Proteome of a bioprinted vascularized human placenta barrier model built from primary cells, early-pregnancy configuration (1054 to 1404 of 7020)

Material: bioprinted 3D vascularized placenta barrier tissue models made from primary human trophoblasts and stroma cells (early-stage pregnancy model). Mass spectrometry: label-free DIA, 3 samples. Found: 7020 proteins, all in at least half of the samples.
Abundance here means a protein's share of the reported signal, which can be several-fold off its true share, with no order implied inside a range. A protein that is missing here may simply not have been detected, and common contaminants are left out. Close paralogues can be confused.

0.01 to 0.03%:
Alpha-1B-glycoprotein (A1BG) [P04217]
AP2-associated protein kinase 1 (AAK1) [Q2M2I8]
Palmitoyl-protein thioesterase ABHD10, mitochondrial (ABHD10) [Q9NUJ1]
BRISC complex subunit Abraxas 2 (ABRAXAS2) [Q15018]
3-ketoacyl-CoA thiolase, peroxisomal (ACAA1) [P09110]
Complex I assembly factor ACAD9, mitochondrial (ACAD9) [Q9H845]
Golgi resident protein GCP60 (ACBD3) [Q9H3P7]
Long-chain-fatty-acid--CoA ligase 4 (ACSL4) [O60488]
Actin-related protein 10 (ACTR10) [Q9NZ32]
Alpha-adducin (ADD1) [P35611]
ADP-ribosylhydrolase ARH3 (ADPRS) [Q9NX46]
Adenylosuccinate lyase (ADSL) [P30566]
Mitochondrial inner membrane m-AAA protease component AFG3L2 (AFG3L2) [Q9Y4W6]
Alkyldihydroxyacetonephosphate synthase, peroxisomal (AGPS) [O00116]
Agrin (AGRN) [O00468]
Aminoacyl tRNA synthase complex-interacting multifunctional protein 1 (AIMP1) [Q12904]
Aminoacyl tRNA synthase complex-interacting multifunctional protein 2 (AIMP2) [Q13155]
Adenylate kinase isoenzyme 1 (AK1) [P00568]
A-kinase anchor protein 13 (AKAP13) [Q12802]
Aldehyde dehydrogenase 1A1 (ALDH1A1) [P00352]
AP-1 complex subunit mu-1 (AP1M1) [Q9BXS5]
AP-3 complex subunit mu-1 (AP3M1) [Q9Y2T2]
ADP-ribosylation factor GTPase-activating protein 1 (ARFGAP1) [Q8N6T3]
AT-rich interactive domain-containing protein 3A (ARID3A) [Q99856]
Actin-related protein 2/3 complex subunit 3 (ARPC3) [O15145]
Asparagine synthetase [glutamine-hydrolyzing] (ASNS) [P08243]
Endoplasmic reticulum transmembrane helix translocase (ATP13A1) [Q9HD20]
Sodium/potassium-transporting ATPase subunit beta-3 (ATP1B3) [P54709]
Golgi-resident adenosine 3',5'-bisphosphate 3'-phosphatase (BPNT2) [Q9NX62]
Calpain-6 (CAPN6) [Q9Y6Q1]
Caveolae-associated protein 2 (CAVIN2) [O95810]
Cell division cycle and apoptosis regulator protein 1 (CCAR1) [Q8IX12]
Cell cycle and apoptosis regulator protein 2 (CCAR2) [Q8N163]
PAT complex subunit CCDC47 (CCDC47) [Q96A33]
CD151 antigen (CD151) [P48509]
CD81 antigen (CD81) [P60033]
Cadherin-5 (CDH5) [P33151]
Cofilin-2 (CFL2) [Q9Y281]
Glycoprotein hormones alpha chain (CGA) [P01215]
Chromodomain-helicase-DNA-binding protein 4 (CHD4) [Q14839]
Chitinase domain-containing protein 1 (CHID1) [Q9BWS9]
UMP-CMP kinase (CMPK1) [P30085]
2',3'-cyclic-nucleotide 3'-phosphodiesterase (CNP) [P09543]
Conserved oligomeric Golgi complex subunit 7 (COG7) [P83436]
Collagen alpha-2(I) chain (COL1A2) [P08123]
Cartilage oligomeric matrix protein (COMP) [P49747]
Coatomer subunit gamma-2 (COPG2) [Q9UBF2]
COP9 signalosome complex subunit 3 (COPS3) [Q9UNS2]
COP9 signalosome complex subunit 5 (COPS5) [Q92905]
COP9 signalosome complex subunit 6 (COPS6) [Q7L5N1]
Carboxypeptidase D (CPD) [O75976]
Carnitine O-palmitoyltransferase 2, mitochondrial (CPT2) [P23786]
Cartilage-associated protein (CRTAP) [O75718]
Cystatin-B (CSTB) [P04080]
Cathepsin Z (CTSZ) [Q9UBR2]
Cullin-1 (CUL1) [Q13616]
Cullin-3 (CUL3) [Q13618]
Cullin-5 (CUL5) [Q93034]
Protein DDI1 homolog 2 (DDI2) [Q5TDH0]
Nucleolar RNA helicase 2 (DDX21) [Q9NR30]
ATP-dependent RNA helicase DDX3X (DDX3X) [O00571]
ATP-dependent RNA helicase DDX42 (DDX42) [Q86XP3]
2,4-dienoyl-CoA reductase [(3E)-enoyl-CoA-producing], mitochondrial (DECR1) [Q16698]
Protein DEK (DEK) [P35659]
7-dehydrocholesterol reductase (DHCR7) [Q9UBM7]
Disco-interacting protein 2 homolog B (DIP2B) [Q9P265]
Exosome complex exonuclease RRP44 (DIS3) [Q9Y2L1]
H/ACA ribonucleoprotein complex subunit DKC1 (DKC1) [O60832]
DnaJ homolog subfamily B member 11 (DNAJB11) [Q9UBS4]
DnaJ homolog subfamily C member 1 (DNAJC1) [Q96KC8]
DnaJ homolog subfamily C member 10 (DNAJC10) [Q8IXB1]
Aspartyl aminopeptidase (DNPEP) [Q9ULA0]
Dedicator of cytokinesis protein 4 (DOCK4) [Q8N1I0]
Developmentally-regulated GTP-binding protein 1 (DRG1) [Q9Y295]
Thymidylate kinase (DTYMK) [P23919]
Elongation factor 1-alpha 2 (EEF1A2) [Q05639]
EF-hand domain-containing protein D2 (EFHD2) [Q96C19]
Elongation factor-like GTPase 1 (EFL1) [Q7Z2Z2]
Eukaryotic translation initiation factor 2A (EIF2A) [Q9BY44]
ELAV-like protein 1 (ELAVL1) [Q15717]
Elongator complex protein 1 (ELP1) [O95163]
Band 4.1-like protein 3 (EPB41L3) [Q9Y2J2]
Epidermal growth factor receptor kinase substrate 8-like protein 1 (EPS8L1) [Q8TE68]
Epidermal growth factor receptor kinase substrate 8-like protein 2 (EPS8L2) [Q9H6S3]
Persulfide dioxygenase ETHE1, mitochondrial (ETHE1) [O95571]
Exocyst complex component 2 (EXOC2) [Q96KP1]
Exocyst complex component 3 (EXOC3) [O60645]
Exocyst complex component 8 (EXOC8) [Q8IYI6]
Fatty acid-binding protein 5 (FABP5) [Q01469]
FAS-associated factor 2 (FAF2) [Q96CS3]
Fibrillin-1 (FBN1) [P35555]
Peptidyl-prolyl cis-trans isomerase FKBP1A (FKBP1A) [P62942]
Flotillin-1 (FLOT1) [O75955]
Fibronectin type III domain-containing protein 3B (FNDC3B) [Q53EP0]
Protein farnesyltransferase/geranylgeranyltransferase type-1 subunit alpha (FNTA) [P49354]
Lysosomal alpha-glucosidase (GAA) [P10253]
Polypeptide N-acetylgalactosaminyltransferase 1 (GALNT1) [Q10472]
Lysosomal acid glucosylceramidase (GBA1) [P04062]
Guanylate-binding protein 1 (GBP1) [P32455]
Guanylate-binding protein 2 (GBP2) [P32456]
Glutamine--fructose-6-phosphate aminotransferase [isomerizing] 2 (GFPT2) [O94808]
Gamma-glutamylcyclotransferase (GGCT) [O75223]
Glutaredoxin-3 (GLRX3) [O76003]
Guanine nucleotide-binding protein G(I)/G(S)/G(O) subunit gamma-12 (GNG12) [Q9UBI6]
Guanine nucleotide-binding protein-like 1 (GNL1) [P36915]
Glutathione peroxidase 1 (GPX1) [P07203]
Probable glutathione peroxidase 8 (GPX8) [Q8TED1]
Eukaryotic peptide chain release factor GTP-binding subunit ERF3A (GSPT1) [P15170]
Glutathione S-transferase Mu 3 (GSTM3) [P21266]
Histone H2A.Z (H2AZ1) [P0C0S5]
Very-long-chain (3R)-3-hydroxyacyl-CoA dehydratase 3 (HACD3) [Q9P035]
Hepatocyte growth factor (HGF) [P14210]
HLA class I histocompatibility antigen, alpha chain G (HLA-G) [P17693]
Heme oxygenase 1 (HMOX1) [P09601]
Heterochromatin protein 1-binding protein 3 (HP1BP3) [Q5SSJ5]
Hypoxanthine-guanine phosphoribosyltransferase (HPRT1) [P00492]
Heat shock 70 kDa protein 4L (HSPA4L) [O95757]
Protein HTATIP2 (HTATIP2) [Q9BUP3]
Intercellular adhesion molecule 1 (ICAM1) [P05362]
Insulin-degrading enzyme (IDE) [P14735]
Insulin-like growth factor 2 mRNA-binding protein 2 (IGF2BP2) [Q9Y6M1]
MICOS complex subunit MIC60 (IMMT) [Q16891]
Inositol monophosphatase 1 (IMPA1) [P29218]
Inosine-5'-monophosphate dehydrogenase 2 (IMPDH2) [P12268]
Importin-4 (IPO4) [Q8TEX9]
Integrin alpha-1 (ITGA1) [P56199]
Integrin beta-3 (ITGB3) [P05106]
Isovaleryl-CoA dehydrogenase, mitochondrial (IVD) [P26440]
Kinesin light chain 1 (KLC1) [Q07866]
Importin subunit alpha-1 (KPNA2) [P52292]
Kynurenine--oxoglutarate transaminase 3 (KYAT3) [Q6YP21]
Lysosome-associated membrane glycoprotein 2 (LAMP2) [P13473]
Protein lin-28 homolog B (LIN28B) [Q6ZN17]
Protein LZIC (LZIC) [Q8WZA0]
Cation-dependent mannose-6-phosphate receptor (M6PR) [P20645]
Lysosomal alpha-mannosidase (MAN2B1) [O00754]
Mitogen-activated protein kinase 1 (MAPK1) [P28482]
Methionine adenosyltransferase 2 subunit beta (MAT2B) [Q9NZL9]
Matrin-3 (MATR3) [P43243]
DNA replication licensing factor MCM3 (MCM3) [P25205]
NAD-dependent malic enzyme, mitochondrial (ME2) [P23368]
MTOR-associated protein MEAK7 (MEAK7) [Q6P9B6]
Major facilitator superfamily domain-containing protein 10 (MFSD10) [Q14728]
Misshapen-like kinase 1 (MINK1) [Q8N4C8]
Interstitial collagenase (MMP1) [P03956]
Matrix metalloproteinase-14 (MMP14) [P50281]
MMS19 nucleotide excision repair protein homolog (MMS19) [Q96T76]
Mannose-P-dolichol utilization defect 1 protein (MPDU1) [O75352]
3-mercaptopyruvate sulfurtransferase (MPST) [P25325]
S-methyl-5'-thioadenosine phosphorylase (MTAP) [Q13126]
Mitochondrial carrier homolog 1 (MTCH1) [Q9NZJ7]
Exosome RNA helicase MTR4 (MTREX) [P42285]
Myeloid-associated differentiation marker (MYADM) [Q96S97]
Myosin regulatory light chain 12B (MYL12B) [O14950]
Unconventional myosin-Ib (MYO1B) [O43795]
Unconventional myosin-VI (MYO6) [Q9UM54]
Nascent polypeptide-associated complex subunit alpha, muscle-specific form (NACA) [E9PAV3]
NADH dehydrogenase [ubiquinone] iron-sulfur protein 2, mitochondrial (NDUFS2) [O75306]
NADH dehydrogenase [ubiquinone] flavoprotein 1, mitochondrial (NDUFV1) [P49821]
Nectin-4 (NECTIN4) [Q96NY8]
Nuclear factor NF-kappa-B p100 subunit (NFKB2) [Q00653]
Nidogen-2 (NID2) [Q14112]
Nucleolar complex protein 2 homolog (NOC2L) [Q9Y3T9]
NPC intracellular cholesterol transporter 1 (NPC1) [O15118]
NPC intracellular cholesterol transporter 2 (NPC2) [P61916]
Neuronal pentraxin-1 (NPTX1) [Q15818]
Nuclear receptor-binding protein (NRBP1) [Q9UHY1]
Neuropilin-1 (NRP1) [O14786]
RNA cytosine C(5)-methyltransferase NSUN2 (NSUN2) [Q08J23]
Nucleobindin-1 (NUCB1) [Q02818]
NudC domain-containing protein 1 (NUDCD1) [Q96RS6]
Nuclear pore complex protein Nup155 (NUP155) [O75694]
Prolyl 3-hydroxylase 3 (P3H3) [Q8IVL6]
Palladin (PALLD) [Q8WX93]
Poly [ADP-ribose] polymerase 1 (PARP1) [P09874]
Alpha-parvin (PARVA) [Q9NVD7]
Programmed cell death protein 6 (PDCD6) [O75340]
Pyruvate dehydrogenase E1 component subunit alpha, somatic form, mitochondrial (PDHA1) [P08559]
Pyridoxal kinase (PDXK) [O00764]
Xaa-Pro dipeptidase (PEPD) [P12955]
Profilin-2 (PFN2) [P35080]
Serine/threonine-protein kinase N2 (PKN2) [Q16513]
Proteolipid protein 2 (PLP2) [Q04941]
Plexin-B2 (PLXNB2) [O15031]
Plexin-D1 (PLXND1) [Q9Y4D7]
Phosphomannomutase 2 (PMM2) [O15305]
Mitochondrial-processing peptidase subunit alpha (PMPCA) [Q10713]
Mitochondrial-processing peptidase subunit beta (PMPCB) [O75439]
Polyribonucleotide nucleotidyltransferase 1, mitochondrial (PNPT1) [Q8TCS8]
Podocalyxin (PODXL) [O00592]
GDP-fucose protein O-fucosyltransferase 2 (POFUT2) [Q9Y2G5]
POTE ankyrin domain family member I (POTEI) [P0CG38]
Liprin-beta-1 (PPFIBP1) [Q86W92]
Peptidyl-prolyl cis-trans isomerase H (PPIH) [O43447]
Protein phosphatase 1G (PPM1G) [O15355]
Serine/threonine-protein phosphatase PP1-beta catalytic subunit (PPP1CB) [P62140]
Protein phosphatase 1 regulatory subunit 12A (PPP1R12A) [O14974]
Protein arginine N-methyltransferase 5 (PRMT5) [O14744]
Pre-mRNA-processing factor 6 (PRPF6) [O94906]
Proteasome subunit alpha type-3 (PSMA3) [P25788]
Proteasome subunit beta type-1 (PSMB1) [P20618]
Proteasome subunit beta type-2 (PSMB2) [P49721]
Proteasome subunit beta type-3 (PSMB3) [P49720]
26S proteasome non-ATPase regulatory subunit 4 (PSMD4) [P55036]
Proteasome activator complex subunit 1 (PSME1) [Q06323]
Proteasome activator complex subunit 3 (PSME3) [P61289]
N-acetyltaurine hydrolase (PTER) [Q96BW5]
Serine/threonine-protein phosphatase 2A activator (PTPA) [Q15257]
Tyrosine-protein phosphatase non-receptor type 11 (PTPN11) [Q06124]
Ras-related protein Rab-1B (RAB1B) [Q9H0U4]
Ras-related protein Rab-25 (RAB25) [P57735]
Rab3 GTPase-activating protein catalytic subunit (RAB3GAP1) [Q15042]
Ras-related protein Rab-5C (RAB5C) [P51148]
Ras-related protein Rab-8B (RAB8B) [Q92930]
UV excision repair protein RAD23 homolog B (RAD23B) [P54727]
DNA repair protein RAD50 (RAD50) [Q92878]
Ras-related protein Ral-B (RALB) [P11234]
RNA-binding protein Raly (RALY) [Q9UKM9]
Ras-related protein Rap-1b (RAP1B) [P61224]
RNA-binding protein 12 (RBM12) [Q9NTZ6]
Regulator of chromosome condensation (RCC1) [P18754]
Transcription factor p65 (RELA) [Q04206]
Transforming protein RhoA (RHOA) [P61586]
Rho-related GTP-binding protein RhoC (RHOC) [P08134]
Rho-related GTP-binding protein RhoG (RHOG) [P84095]
Chaperone Ric-8A (RIC8A) [Q9NPQ8]
Antiviral innate immune response receptor RIG-I (RIGI) [O95786]
Rho-associated protein kinase 1 (ROCK1) [Q13464]
Replication protein A 70 kDa DNA-binding subunit (RPA1) [P27694]
Large ribosomal subunit protein eL34 (RPL34) [P49207]
Large ribosomal subunit protein eL36 (RPL36) [Q9Y3U8]
Large ribosomal subunit protein eL38 (RPL38) [P63173]
Ras-related protein R-Ras (RRAS) [P10301]
Ribosomal L1 domain-containing protein 1 (RSL1D1) [O76021]
Ras suppressor protein 1 (RSU1) [Q15404]
Phosphatidylinositol-3-phosphatase SAC1 (SACM1L) [Q9NTJ5]
SUMO-activating enzyme subunit 1 (SAE1) [Q9UBE0]
Small COPII coat GTPase SAR1A (SAR1A) [Q9NR31]
Spliceosome associated factor 3, U4/U6 recycling protein (SART3) [Q15020]
Secernin-1 (SCRN1) [Q12765]
N-terminal kinase-like protein (SCYL1) [Q96KG9]
Epimerase family protein SDR39U1 (SDR39U1) [Q9NRG7]
Protein SEC13 homolog (SEC13) [P55735]
Protein transport protein Sec23B (SEC23B) [Q15437]
SEC23-interacting protein (SEC23IP) [Q9Y6Y8]
Translocation protein SEC62 (SEC62) [Q99442]
Translocation protein SEC63 homolog (SEC63) [Q9UGP8]
Septin-8 (SEPTIN8) [Q92599]
Endophilin-B2 (SH3GLB2) [Q9NR46]
Superkiller complex protein 2 (SKIC2) [Q15477]
Monocarboxylate transporter 1 (SLC16A1) [P53985]
Mitochondrial 2-oxoglutarate/malate carrier protein (SLC25A11) [Q02978]
ADP/ATP translocase 3 (SLC25A6) [P12236]
Long-chain fatty acid transport protein 6 (SLC27A6) [Q9Y2P4]
Choline transporter-like protein 2 (SLC44A2) [Q8IWA5]
Structural maintenance of chromosomes protein 2 (SMC2) [O95347]
Structural maintenance of chromosomes protein 3 (SMC3) [Q9UQE7]
Structural maintenance of chromosomes protein 4 (SMC4) [Q9NTJ3]
U2 small nuclear ribonucleoprotein A' (SNRPA1) [P09661]
Sorting nexin-1 (SNX1) [Q13596]
Sorting nexin-9 (SNX9) [Q9Y5X1]
Signal peptidase complex subunit 2 (SPCS2) [Q15005]
Signal recognition particle receptor subunit alpha (SRPRA) [P08240]
Sushi repeat-containing protein SRPX (SRPX) [P78539]
Serrate RNA effector molecule homolog (SRRT) [Q9BXP5]
Serine/arginine-rich splicing factor 3 (SRSF3) [P84103]
Serine/arginine-rich splicing factor 7 (SRSF7) [Q16629]
FACT complex subunit SSRP1 (SSRP1) [Q08945]
Serine/threonine-protein kinase 10 (STK10) [O94804]
Serine/threonine-protein kinase 3 (STK3) [Q13188]
Stomatin-like protein 2, mitochondrial (STOML2) [Q9UJZ1]
Striatin (STRN) [O43815]
Steryl-sulfatase (STS) [P08842]
Syntaxin-7 (STX7) [O15400]
Syntaxin-binding protein 1 (STXBP1) [P61764]
Syntaxin-binding protein 3 (STXBP3) [O00186]
Protein SGT1 homolog (SUGT1) [Q9Y2Z0]
Nesprin-2 (SYNE2) [Q8WXH0]
TAR DNA-binding protein 43 (TARDBP) [Q13148]
TBC1 domain family member 15 (TBC1D15) [Q8TC07]
Tubulin-folding cofactor B (TBCB) [Q99426]
T-complex protein 11-like protein 1 (TCP11L1) [Q9NUJ3]
Protein TFG (TFG) [Q92734]
Thimet oligopeptidase (THOP1) [P52888]
Thy-1 membrane glycoprotein (THY1) [P04216]
Tight junction protein 1 (TJP1) [Q07157]
Transmembrane emp24 domain-containing protein 4 (TMED4) [Q7Z7H5]
Transmembrane emp24 domain-containing protein 5 (TMED5) [Q9Y3A6]
Transmembrane protein 181 (TMEM181) [Q9P2C4]
Transmembrane protein 33 (TMEM33) [P57088]
TATA element modulatory factor (TMF1) [P82094]
Mitochondrial import receptor subunit TOM70 (TOMM70) [O94826]
Tropomyosin alpha-1 chain (TPM1) [P09493]
Heat shock protein 75 kDa, mitochondrial (TRAP1) [Q12931]
Tripartite motif-containing protein 16 (TRIM16) [O95361]
Cdc42-interacting protein 4 (TRIP10) [Q15642]
Tumor susceptibility gene 101 protein (TSG101) [Q99816]
Tubulin alpha chain-like 3 (TUBAL3) [A6NHL2]
Tubulin beta-3 chain (TUBB3) [Q13509]
Thioredoxin domain-containing protein 17 (TXNDC17) [Q9BRA2]
Thymidine phosphorylase (TYMP) [P19971]
Splicing factor U2AF 65 kDa subunit (U2AF2) [P26368]
Ubiquitin-conjugating enzyme E2 N (UBE2N) [P61088]
Ubiquitin carboxyl-terminal hydrolase isozyme L1 (UCHL1) [P09936]
Uridine 5'-monophosphate synthase (UMPS) [P11172]
Cytochrome b-c1 complex subunit Rieske, mitochondrial (UQCRFS1) [P47985]
Versican core protein (VCAN) [P13611]
Exportin-5 (XPO5) [Q9HAV4]
Exportin-7 (XPO7) [Q9UIA9]
Exportin-T (XPOT) [O43592]
Synaptobrevin homolog YKT6 (YKT6) [O15498]
Zinc finger CCCH-type antiviral protein 1 (ZC3HAV1) [Q7Z2W4]

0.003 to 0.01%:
Acetyl-CoA carboxylase 1 (ACACA) [Q13085]
Double-stranded RNA-specific adenosine deaminase (ADAR) [P55265]
Gamma-adducin (ADD3) [Q9UEY8]
Anoctamin-6 (ANO6) [Q4KMQ2]
Brefeldin A-inhibited guanine nucleotide-exchange protein 1 (ARFGEF1) [Q9Y6D6]
Damage-control phosphatase ARMT1 (ARMT1) [Q9H993]
CCN family member 1 (CCN1) [O00622]
Creatine kinase U-type, mitochondrial (CKMT1A) [P12532]
Collagen alpha-1(III) chain (COL3A1) [P02461]
Dehydrogenase/reductase SDR family member 1 (DHRS1) [Q96LJ7]
NADPH:adrenodoxin oxidoreductase, mitochondrial (FDXR) [P22570]
Elongation factor G, mitochondrial (GFM1) [Q96RP9]
GTPase IMAP family member 4 (GIMAP4) [Q9NUV9]
Bifunctional UDP-N-acetylglucosamine 2-epimerase/N-acetylmannosamine kinase (GNE) [Q9Y223]
Golgi-associated PDZ and coiled-coil motif-containing protein (GOPC) [Q9HD26]
High mobility group protein B1 (HMGB1) [P09429]
17-beta-hydroxysteroid dehydrogenase type 2 (HSD17B2) [P37059]
Kynureninase (KYNU) [Q16719]
Laminin subunit alpha-3 (LAMA3) [Q16787]
Leucine-rich repeat-containing protein 40 (LRRC40) [Q9H9A6]
Calcium uptake protein 2, mitochondrial (MICU2) [Q8IYU8]
Nucleosome assembly protein 1-like 4 (NAP1L4) [Q99733]
Nucleolar protein 56 (NOP56) [O00567]
ATP-dependent 6-phosphofructokinase, muscle type (PFKM) [P08237]
Protein O-glucosyltransferase 3 (POGLUT3) [Q7Z4H8]
Inorganic pyrophosphatase 2, mitochondrial (PPA2) [Q9H2U2]
Protein PRRC1 (PRRC1) [Q96M27]
Histone-binding protein RBBP7 (RBBP7) [Q16576]
Protein transport protein Sec61 subunit beta (SEC61B) [P60468]
SH3 domain-binding protein 1 (SH3BP1) [Q9Y3L3]
Small nuclear ribonucleoprotein-associated proteins B and B' (SNRPB) [P14678]
Small nuclear ribonucleoprotein Sm D3 (SNRPD3) [P62318]
Stress-induced-phosphoprotein 1 (STIP1) [P31948]
Syntaxin-12 (STX12) [Q86Y82]
Succinate--CoA ligase [ADP/GDP-forming] subunit alpha, mitochondrial (SUCLG1) [P53597]
Tubulin beta-2A chain (TUBB2A) [Q13885]
NEDD8-conjugating enzyme Ubc12 (UBE2M) [P61081]
Ubiquitin carboxyl-terminal hydrolase isozyme L5 (UCHL5) [Q9Y5K5]
5'-3' exoribonuclease 1 (XRN1) [Q8IZH2]